wdr77 – Methylosome protein WDR77, Danio rerio

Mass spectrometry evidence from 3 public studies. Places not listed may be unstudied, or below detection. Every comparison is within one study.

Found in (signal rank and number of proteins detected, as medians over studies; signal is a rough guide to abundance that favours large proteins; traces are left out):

* PAC2 cells [rank 1800 of 6400 (1 study)]
* sperm [rank 1600 of 4700 (1 study)]
* liver [rank 2200 of 5200 (1 study)]

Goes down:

* day 18 (early stationary phase) vs day 7 (mid-exponential phase) [zebrafish PAC2 embryonic cell line cultured cells]: 1.6x (n=3)